## Adenylosuccinate lyase (purB), Staphylococcus aureus [Q2G2S0]

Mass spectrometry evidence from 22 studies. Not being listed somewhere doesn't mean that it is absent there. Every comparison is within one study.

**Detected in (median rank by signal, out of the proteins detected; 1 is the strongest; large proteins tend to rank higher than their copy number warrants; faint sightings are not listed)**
cultured cells — rank 230 of 1400 (19 studies, middle half 150 to 350)

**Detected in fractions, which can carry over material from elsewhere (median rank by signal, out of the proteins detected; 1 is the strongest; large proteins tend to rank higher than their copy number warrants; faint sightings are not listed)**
cultured cells, cytoplasm — rank 94 of 730 (1 study)
cultured cells, cell surface — rank 120 of 560 (1 study)
cultured cells, culture medium — rank 310 of 1400 (1 study)

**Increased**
A549 cell infection environment vs TSB medium [ciprofloxacin-resistant Staphylococcus aureus (strain NCTC 8325 background)]: 2.5x (n=3)
A549 cell infection environment vs TSB medium [ciprofloxacin-sensitive Staphylococcus aureus (strain NCTC 8325 background)]: 2.8x (n=3)
monensin-resistant mutant 1 vs susceptible parent strain [Staphylococcus aureus USA300 JE2 strains grown in Mueller-Hinton broth]: 3.5x (n=2)
monensin-resistant mutant 2 vs susceptible parent strain [Staphylococcus aureus USA300 JE2 strains grown in Mueller-Hinton broth]: 1.8x (n=2)
monensin-resistant mutant 3 vs susceptible parent strain [Staphylococcus aureus USA300 JE2 strains grown in Mueller-Hinton broth]: 2.2x (n=2)
monensin-resistant mutant 4 vs susceptible parent strain [Staphylococcus aureus USA300 JE2 strains grown in Mueller-Hinton broth]: 2x (n=2)
16 h vs 3 h of growth [secreted proteins from Staphylococcus aureus USA300 LAC cultures grown in TSB]: 1.9x (n=4)
growth on bovine serum vs growth on BHI [Staphylococcus aureus JE2 (MRSA) cultures grown on agar]: 3.2x (n=5)

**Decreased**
pooled human serum (2 h) vs RPMI 1640 medium (2 h) [Staphylococcus aureus strain BPH2760 cultured cells]: 1.7x (n=6)
pooled human serum (2 h) vs RPMI 1640 medium (2 h) [Staphylococcus aureus strain BPH2819 cultured cells]: 3.2x (n=6)
3.13 µM I16 vs DMSO, stationary phase [Staphylococcus aureus NCTC 8325 cultures in stationary growth phase]: 1.5x (n=3)
6 µM L15 (5 h) vs DMSO [Staphylococcus aureus USA300 Lac (JE2) cells]: 1.6x (n=4)
growth in milk vs growth on bovine serum [Staphylococcus aureus JE2 (MRSA) cultures grown on agar]: 2.5x (n=5)